Title: TEAD1, Transcriptional enhancer factor TEF-1 in Homo sapiens

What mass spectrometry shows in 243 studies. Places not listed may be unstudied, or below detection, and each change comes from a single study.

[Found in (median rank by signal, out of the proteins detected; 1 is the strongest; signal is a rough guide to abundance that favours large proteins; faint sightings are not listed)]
Merkel cell carcinoma xenograft tumor (Homo sapiens with Mus musculus): rank 2600 of 11000 (1 study)
fibroblasts: rank 1800 of 5000 (2 studies, 1400 to 2100)
skin tumor: rank 2200 of 6500 (1 study)
LM3 cells: rank 2000 of 5300 (1 study)
BxPC-3 cells: rank 1700 of 3400 (2 studies)
proximal tubular epithelial cells: rank 2400 of 6400 (1 study)
dermal fibroblasts: rank 2400 of 6200 (4 studies, 1900 to 5300)
glioma stem cells: rank 2600 of 7000 (3 studies, 1200 to 5900)
N/TERT-1 keratinocytes: rank 2500 of 6900 (1 study)
OVCAR-8 cells: rank 2500 of 6300 (2 studies, 2000 to 3000)
PEO1 cells: rank 2500 of 6300 (1 study)
cancer cell lines: rank 2700 of 7300 (1 study)
HSC-6 cells: rank 1800 of 3200 (1 study)
KCNR cells: rank 3000 of 8700 (1 study)
trophectoderm-like cells: rank 3000 of 8600 (1 study)
IMR-90 cells: rank 2800 of 7500 (1 study)
iPSC-derived cardiac cells: rank 2700 of 6800 (1 study)
neural progenitor cells: rank 2900 of 7300 (3 studies, 2500 to 3900)
KM12 cells: rank 2800 of 6700 (1 study)
ARPE-19 cells: rank 3100 of 8300 (1 study)
OVCAR-3 cells: rank 3200 of 8700 (2 studies, 2900 to 3500)
BT-20 cells: rank 3200 of 8100 (1 study)
keratinocytes: rank 2200 of 3800 (1 study)
SW620 cells: rank 3000 of 7200 (2 studies, 2900 to 3100)
HFFF-TERT fibroblasts (Homo sapiens with human cytomegalovirus): rank 2700 of 5800 (1 study)
MDA-MB-231-LM2 cells: rank 2700 of 5600 (1 study)
HCT-15 cells: rank 2600 of 5400 (1 study)
HT-1080 cells: rank 2300 of 4200 (1 study)
NCI-H292 cells: rank 2800 of 6000 (1 study)
SF188 cells: rank 1900 of 2800 (1 study)
HT-29 cells: rank 3500 of 9100 (3 studies, 3500 to 3600)
glioblastoma stem cells: rank 2200 of 3400 (1 study)
HAP1 cells: rank 3100 of 7100 (5 studies, 2300 to 4600)
SU.86.86 cells: rank 3300 of 7900 (1 study)
bladder cancer cell lines: rank 2600 of 4900 (1 study)
SK-N-BE(2) cells: rank 2800 of 5600 (1 study)
PeTa cells: rank 2300 of 3700 (1 study)
iPSC-derived cardiomyocytes: rank 3500 of 8600 (2 studies, 1700 to 5400)
SW480 cells: rank 3600 of 8500 (3 studies, 2900 to 4300)
OV231 cells: rank 3300 of 7200 (1 study)
DAOY cells: rank 3300 of 7000 (1 study)
mammary epithelial and breast cancer cell lines: rank 2600 of 4300 (1 study)
Mast97 cells: rank 3700 of 8700 (1 study)
colorectal cancer organoids: rank 3100 of 6200 (1 study)
A549-ACE2 cells: rank 3200 of 6300 (1 study)
MCF10A cells: rank 3500 of 7200 (5 studies, 2800 to 4900)
NBL-S cells: rank 2500 of 3900 (1 study)
mesangial cells: rank 3400 of 6800 (1 study)
TIG-3 cells: rank 3400 of 6700 (1 study)
BJ-5ta cells: rank 3300 of 6400 (1 study)
NCI-H660 cells: rank 4000 of 9500 (1 study)
HMC3 cells: rank 3700 of 8100 (2 studies, 2400 to 5100)
BeWo b30 cells: rank 2600 of 4000 (1 study)
A549-ACE2 cells (Homo sapiens with Severe acute respiratory syndrome coronavirus 2): rank 3400 of 6300 (1 study)
embryoid bodies: rank 2900 of 4700 (1 study)
cultured breast cell line: rank 3500 of 6900 (1 study)
A549 cells (Homo sapiens with Simian adenovirus Y25 with Severe acute respiratory syndrome coronavirus 2): rank 3400 of 6400 (1 study)
SK-BR-3 cells: rank 3200 of 5600 (1 study)
colon cancer cells: rank 3300 of 6100 (1 study)
SUM159PT cells: rank 3300 of 6000 (2 studies, 3200 to 3400)
myotubes: rank 3000 of 4800 (1 study)
SH-SY5Y cells: rank 3800 of 8000 (10 studies, middle half 3400 to 4500)
SK-N-BE(2) cells (Homo sapiens with Human alphaherpesvirus 3): rank 3200 of 5600 (1 study)
midbrain organoids: rank 3400 of 6300 (1 study)
EGI-1 cells: rank 3300 of 5800 (1 study)
MDA-MB-231 cells: rank 3400 of 6000 (10 studies, middle half 2900 to 4300)
HCT116 cells: rank 3600 of 6700 (14 studies, middle half 3300 to 4200)
prostate cancer cells: rank 4000 of 8400 (2 studies, 3800 to 4300)
pancreatic cancer cells: rank 3500 of 6300 (1 study)
Capan-2 cells: rank 3100 of 4900 (1 study)
LGG275 astrocytoma cells: rank 3200 of 5300 (1 study)
RPE-1 cells: rank 3000 of 4600 (1 study)
LPS141 cells: rank 3600 of 6600 (1 study)
cervical squamous cell carcinoma cells: rank 3600 of 6300 (1 study)
DLD-1 cells: rank 4400 of 9300 (2 studies, 3100 to 5600)
foreskin fibroblasts: rank 3100 of 4800 (1 study)
Caco-2 cells: rank 3200 of 5100 (2 studies, 1800 to 4700)
COR-L24 cells: rank 4200 of 8500 (1 study)
lentoid bodies: rank 4300 of 8700 (1 study)
prostate cancer organoids: rank 3900 of 7100 (1 study)
pancreatic tumor: rank 4000 of 7600 (1 study)
A549 cells: rank 3900 of 7100 (12 studies, middle half 3300 to 4300)
U2OS cells: rank 4000 of 7300 (6 studies, 3100 to 5300)
HPAF-II cells: rank 3300 of 4900 (1 study)
HFFF-TERT fibroblasts (Homo sapiens with Vaccinia virus): rank 3800 of 6500 (2 studies, 3700 to 3800)
HFFF-TERT fibroblasts: rank 3800 of 6400 (2 studies, 3600 to 3900)
melanoma: rank 4100 of 7400 (2 studies, 4000 to 4200)
embryonic stem cells: rank 4300 of 8300 (2 studies, 4000 to 4600)
BT-474 cells: rank 4200 of 7700 (2 studies, 3800 to 4600)
low-grade serous ovarian carcinoma cell lines: rank 3500 of 5500 (1 study)
MAST109 cells: rank 4500 of 8700 (1 study)
A431 cells: rank 4300 of 8000 (2 studies, 3600 to 5100)
EBC-1 cells: rank 4100 of 7100 (1 study)
pancreatic neuroendocrine neoplasm: rank 4100 of 7000 (1 study)
RKO cells: rank 4100 of 7300 (3 studies, 3200 to 4800)
H4 cells: rank 3500 of 5100 (1 study)
KYSE-270 cells: rank 4400 of 8300 (1 study)
PC-3 cells: rank 4100 of 7200 (4 studies, 3200 to 5600)
A549 cells (Homo sapiens with Influenza A virus): rank 4600 of 8800 (2 studies, 3500 to 5600)
A375 cells: rank 4400 of 8000 (4 studies, 1900 to 5300)
HaCaT cells: rank 4700 of 9000 (2 studies, 4400 to 5000)
TT cells: rank 4400 of 8100 (1 study)
OE33 cells: rank 3700 of 5500 (1 study)
OECM-1 cells: rank 4100 of 6700 (1 study)
BE(2)-C cells: rank 4300 of 7400 (1 study)
T47D cells: rank 3700 of 5600 (1 study)
SNU-C5 cells (Homo sapiens with Escherichia coli): rank 4800 of 9100 (1 study)
BT-549 cells: rank 4300 of 7500 (1 study)
SNU-C5 cells: rank 4500 of 8000 (1 study)
BLM cells: rank 4500 of 7700 (1 study)
pancreas: rank 4100 of 6400 (1 study)
DU145 cells: rank 4000 of 6200 (2 studies, 3900 to 4100)
HepG2 cells: rank 4600 of 8000 (4 studies, 4200 to 5400)
LNCaP AI cells: rank 4200 of 6700 (1 study)
induced pluripotent stem cells: rank 4500 of 7800 (5 studies, 3700 to 5800)
A549 cells (Homo sapiens with Human adenovirus C serotype 5): rank 3900 of 5600 (1 study)
NCI-H2030 cells: rank 4100 of 6200 (1 study)
SK-MEL-28 cells: rank 5400 of 11000 (1 study)
LNCaP cells: rank 4100 of 6300 (1 study)
ovarian tumor: rank 4700 of 8100 (2 studies, 3600 to 5800)
SKOV3-IP1 cells: rank 4100 of 6300 (1 study)
GAMG cells: rank 4500 of 7400 (1 study)
SK-MEL-2 cells: rank 4300 of 6600 (1 study)
HEK293 cells: rank 4600 of 7600 (12 studies, middle half 4100 to 5100)
MIA PaCa-2 cells: rank 4400 of 7000 (3 studies, 2800 to 4600)
pericytes: rank 4300 of 6500 (1 study)
NCI-H1568 cells: rank 4500 of 7200 (1 study)
D283 Med cells: rank 5200 of 9600 (1 study)
colon organoids: rank 4700 of 7500 (1 study)
MCF7 cells: rank 4500 of 6900 (8 studies, middle half 4200 to 5000)
1321N1 cells: rank 5700 of 11000 (1 study)
enteroids: rank 4400 of 6300 (1 study)
LM2 cells: rank 4700 of 7100 (1 study)
HEK293T cells: rank 5100 of 8600 (5 studies, 3400 to 5600)
WM239A cells: rank 4700 of 7200 (1 study)
PANC-1 cells: rank 5000 of 8200 (2 studies, 4900 to 5200)
iPSC-derived midbrain progenitor cells: rank 4500 of 6700 (1 study)
Caco-2 cells (Homo sapiens with Severe acute respiratory syndrome coronavirus 2): rank 4800 of 7400 (1 study)
Calu-3 cells: rank 4800 of 7400 (1 study)
Huh7 cells: rank 5300 of 9000 (4 studies, 2100 to 7300)
pancreatic islets: rank 4700 of 6900 (1 study)
iPSC-derived neuronal cells: rank 5000 of 7600 (1 study)
bone marrow mesenchymal stem cells: rank 4800 of 7100 (1 study)
cultured cancer cells: rank 5200 of 8300 (1 study)
exocrine pancreas: rank 4700 of 6700 (1 study)
cholangiocytes: rank 5000 of 7500 (1 study)
osteoblasts: rank 4900 of 7100 (1 study)
osteosarcoma cells: rank 5000 of 7100 (1 study)
H441 cells: rank 5200 of 7700 (2 studies, 5100 to 5300)
SK-MEL-147 cells: rank 5400 of 8000 (1 study)
MDA-MB-468 cells: rank 5500 of 8200 (2 studies, 3600 to 7400)
PSN1 cells: rank 5800 of 8900 (1 study)
LS180 cells: rank 6800 of 11000 (1 study)

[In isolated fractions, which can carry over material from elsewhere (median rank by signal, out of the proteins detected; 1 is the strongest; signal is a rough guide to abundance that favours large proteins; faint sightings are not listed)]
U2OS cells, chromatin: rank 820 of 3100 (1 study)
BEAS-2B cells, nucleus: rank 1100 of 3600 (1 study)

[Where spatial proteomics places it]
nucleus: NCI-H1568 cells, NCI-H1975 cells, NCI-H2009 cells, HEK293 cells
nucleus, including speckles: HCC827 cells, U251 cells

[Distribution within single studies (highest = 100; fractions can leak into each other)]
thyroid cancer cells 100, pleura cancer cell lines 72, endometrium cancer cell lines 71, urinary tract cancer cells 65, down to haematopoietic and lymphoid cancer cell lines 12
HCC1187 cells 100, SK-BR-3 cells 76, HCC1954 cells 49, HCC1937 cells 44, down to BT-549 cells 36
BT-20 cells 100, MDA-MB-157 cells 57, SUM149PT cells 43, HCC38 cells 35, down to HCC1419 cells 23
MDA-MB-231 cells 100, HCC2157 cells 74, MDA-MB-468 cells 61, HCC1937 cells 57, down to MDA-MB-453 cells 36
RPMI-7951 cells 100, SK-MEL-3 cells 99, G-361 cells 72, SK-MEL-1 cells 61, down to A375 cells 37
COG-LL-317 cells 100, Kasumi-9 cells 76, A3 cells 21, TANOUE cells 15, down to NALL-1 cells 5
SU.86.86 cells 100, COR-L24 cells 62, TT cells 49, KYSE-270 cells 45
SK-N-AS cells 100, CAL-33 cells 78, HEK293T cells 49, Jurkat cells 29
HLF cells 100, PH5CH hepatocytes 89, SNU-182 cells 87, HuH-6 cells 81, down to PLC/PRF/5 cells 30
PH5CM-LTb1 cells 100, HLF cells 90, PH5CH-LTm cells 90, PH5CH cells 80, down to PLC/PRF/5 cells 27
fractions of neural stem cells: nucleus 100, whole 31, cytosol 16

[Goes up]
human ASC/TERT1 adipose-derived mesenchymal stem cells carrying an empty vector; osteogenic induction for 14 days vs growth medium (day 0), mock control cells: 1.9x (n=3)
primary normal human bronchial epithelial cells (NHBE) grown in culture; DZNep vs vehicle, SARS-CoV infected: 1.6x (n=6)
primary normal human bronchial epithelial cells (NHBE) grown in culture; SARS-CoV-2 infection vs mock, both vehicle-treated: 1.7x (n=6)
embryoid bodies differentiated from human H9 embryonic stem cells vs human H9 embryonic stem cells; embryoid body differentiation vs undifferentiated stem cells: 1.5x (n=3)
embryoid bodies differentiated from human HS980 embryonic stem cells vs human HS980 embryonic stem cells; embryoid body differentiation vs undifferentiated stem cells: 1.8x (n=3)
laser-microdissected epithelial cells from human fallopian tube lesions and high-grade serous carcinoma; invasive carcinoma vs FOXJ1-negative epithelium: 1.6x (n=6)
H9 human embryonic stem cells differentiating into induced neurons by NGN2 induction; day 1 vs day 0 of neuronal differentiation: 1.5x (n=2)
H9 human embryonic stem cells differentiating into induced neurons by NGN2 induction; day 2 vs day 0 of neuronal differentiation: 1.6x (n=2)
H9 human embryonic stem cells differentiating into induced neurons by NGN2 induction; day 4 vs day 0 of neuronal differentiation: 1.9x (n=2)
H9 human embryonic stem cells differentiating into induced neurons by NGN2 induction; day 6 vs day 0 of neuronal differentiation: 1.7x (n=2); this study has 3 more such comparisons
human induced pluripotent stem cells differentiated into keratinocytes in culture; day 17 of differentiation vs day 0: 1.5x (n=5)
early-stage non-small cell lung cancer tumours; large cell neuroendocrine carcinoma vs adenocarcinoma: 1.7x (n=10)
bioprinted 3D vascularized placenta barrier tissue models made from primary human trophoblasts and stroma cells; late-stage vs early-stage model: quantified only in Late primary (n=3)
human induced pluripotent stem cell-derived retinal pigment epithelium monolayers; 48 h after enzymatic dissociation vs undissociated monolayer: 1.3x (n=3)
skin tape strips from adults with moderate-to-severe atopic dermatitis, abrocitinib arm; abrocitinib 4 weeks vs before treatment, lesional skin: 3.9x (n=11)

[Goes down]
human 22Rv1 prostate cancer cells vs human RWPE-1 benign prostate epithelial cells; 22Rv1 prostate cancer cells vs benign RWPE-1 cells, both in MEM: 4.3x (n=3)
human A375 melanoma cells; gemcitabine (20 nM, 24 h) vs untreated: 1.8x (n=3)
human A375 melanoma cells; vemurafenib (24 h) vs untreated: 1.7x (n=3)
human A549 lung adenocarcinoma cells; bleomycin (60 ug/mL, 72 h) vs DMSO control: 1.5x (n=5)
human Calu-3 cells; SARS-CoV-2 infection (24 h) vs mock: 1.3x (n=3)
differentiated epithelial cells of human colon organoids grown in vitro vs stem cells of human colon organoids grown in vitro; differentiated cells vs stem cells: 1.6x (n=3)
normal human dermal fibroblasts cultured in vitro; conversion into adipocyte-like cells vs non-converted fibroblasts: 6.1x (n=6)
human gingival fibroblasts cultured in vitro; HSV-1 infection 36 h vs 0 h: 1.5x (n=3)
human HFFF-TERT telomerase-immortalised foreskin fibroblasts; MVA infection with cytosine arabinoside (18 h) vs mock-infected: 1.4x (n=2)
human Hs578T breast cancer cells; CD44 siRNA knockdown vs control: 1.4x (n=3)
human Huh7 cells; 10 µM DUBTAC A1 (48 h) vs DMSO: 1.6x (n=3)
proliferative early-passage human IMR90 lung fibroblasts; serum starvation (0.01% FBS, 1 day) vs complete medium: 1.6x (n=3)
human iPSC-derived cells carrying doxycycline-inducible NGN2, cultured feeder-free; day 14 of neuronal induction vs undifferentiated iPSCs: 2.7x (n=3)
human induced pluripotent stem cells 201B7 vs human dermal fibroblasts HDF1388 in culture; iPSC 201B7 vs parental dermal fibroblasts: 1.8x (n=3)
human Ff-I01 iPSCs differentiated into hepatocyte-like cells in 2D culture; day 13 of differentiation vs day 0 iPSCs: 1.5x (n=3)
human Ff-I01 iPSCs differentiated into hepatocyte-like cells in 2D culture; day 21 of differentiation vs day 0 iPSCs: 1.8x (n=3)
human K029A melanoma cells; chronic BRAF-inhibitor resistant vs parental, both DMSO-treated: 2x (n=3)
human LNCaP prostate cancer cells vs human RWPE-1 benign prostate epithelial cells; LNCaP prostate cancer cells vs benign RWPE-1 cells, both in MEM: 3.6x (n=3)
human MCF7 breast cancer cells; tamoxifen-resistant (TAMR) cells with 4-hydroxytamoxifen vs parental cells in normal medium: 1.7x (n=3)
human MDA-MB-231 breast cancer cells; palbociclib (7 days) vs DMSO, in serum-containing medium: 1.6x (n=2)
human MDA-MB-231 breast cancer cells; palbociclib (7 days) vs DMSO, serum-free medium for the last 24 h: 1.6x (n=3)
human NCI-H1944 lung adenocarcinoma cells; IFN-γ (48 h) vs no IFN-γ, both with negative control siRNA: 1.4x (n=3)
human high-grade serous ovarian cancer cells; BCL2 inhibitor (72 h) vs DMSO: 3.2x (n=3)
human PC3 prostate cancer cells vs human RWPE-1 benign prostate epithelial cells; PC3 prostate cancer cells vs benign RWPE-1 cells, both in MEM: 1.6x (n=3)
human RPE1 cells arrested in G1 with palbociclib; palbociclib alone (enlarged) vs palbociclib plus Torin1 for 6 days: 1.4x (n=3)
human SH-SY5Y neuroblastoma cells; differentiation for 10 days vs undifferentiated, wild type: 2.2x (n=3)
PMA-differentiated human THP-1 macrophages; MVA infection (12 h) vs mock-infected (12 h): 1.3x (n=2)
human UM-Chor1 chordoma cells expressing Cas9; TBXT-inhibiting DARPin D4 vs control DARPin E3_5, both with non-targeting sgRNA: 1.7x (n=3)
human UM-Chor1 chordoma cells expressing Cas9; TBXT-inhibiting DARPin D4 vs control DARPin E3_5, both with IGFBP3 knockout: 2.1x (n=3)
human WI-38 fibroblast cells; aging vs control: 1.8x

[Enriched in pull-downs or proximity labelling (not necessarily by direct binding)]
streptavidin pull-downs of biotinylated nuclear proteins from human HCT116 cells; RBM42-APEX2 pull-down vs parental control without APEX2, both etoposide-treated: quantified only in RBM42-APEX2 etoposide (n=3)
Strep-Tactin pull-downs of SH-tagged bait proteins from tetracycline-induced human T-REx HEK293 Flp-In cells; YAP1 pull-down vs GFP alone pull-down: quantified only in YAP1 untreated (n=3)
endogenous immunopurifications from human HEK293A cells; YAP1 antibody IP in parental cells vs YAP1 antibody IP in YAP1 knockout cells: quantified only in YAP1 IP (n=3)
streptavidin-bead pull-downs from human HEK293T cell lysate; nucleosome pull-down vs empty beads: quantified only in nucleosome (n=3)
streptavidin-bead pull-downs from human HEK293T cell lysate; chromatosome (unmodified H1.2) pull-down vs empty beads: quantified only in chromatosome unmodified (n=3)
acyl-biotin exchange pull-downs from human HEK293T cells; with hydroxylamine vs without hydroxylamine: quantified only in with hydroxylamine (n=2)
streptavidin BioID pull-downs from human LX-2 hepatic stellate cells; BirA-YAP pull-down vs BirA empty: quantified only in BirA-YAP (n=3)
streptavidin BioID pull-downs from human LX-2 hepatic stellate cells; BirA-TAZ pull-down vs BirA empty: quantified only in BirA-TAZ (n=3)
streptavidin pull-downs from human U2OS cells expressing myc-BirA* constructs; myc-BirA*-TLE3 proximity labelling vs myc-BirA* alone: quantified only in TLE3 bait (n=2)
streptavidin pull-downs from human U2OS Flp-In T-REx cells expressing TurboID fusions, induced with tetracycline for 24 h; TurboID-Δ40p53α pull-down vs TurboID alone: quantified only in Δ40p53α (n=3)

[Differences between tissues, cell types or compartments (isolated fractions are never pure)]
Homo sapiens; fibroblasts vs embryonic stem cells: 3.2x higher (n=3)
Homo sapiens HEK293F cells; nuclear fraction vs cytoplasmic fraction: quantified only in nucleus input (n=4)
Homo sapiens; HepG2 cells vs PH5CH hepatocytes: 1.8x lower (n=3)
sorted cells of the IDH1-mutant astrocytoma-derived line LGG275 after growth factor withdrawal; CD44-negative GLAST-negative oligodendrocyte-like cells vs CD44-positive GLAST-positive astrocyte-like cells: 1.5x higher (n=3)
human neural stem cells; nucleus vs whole cell input: 3x higher (n=4)
human neural stem cells; nucleus vs cytosol: 5.8x higher (n=4)
Homo sapiens; hSYN1::dTomato+ neurons vs SOX2::EGFP+ progenitors at day 120: 2.7x lower (n=3)

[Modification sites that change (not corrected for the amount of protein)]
S107 phosphorylation (P28347): human BL-2 Burkitt lymphoma cells; 30 min anti-IgM stimulation vs unstimulated, both with DMSO solvent: 1.8x higher (n=2)
S11 phosphorylation (P28347): human SW-480 colorectal adenocarcinoma cells; LB-100 (4 µM, 12 h) vs untreated: 2x lower (n=4)
S9 phosphorylation (P28347): human RPE1 epithelial cells; DYRK1B-SFB overexpression (doxycycline, 36 h) vs DYRK1B control line: 1.4x higher (n=2)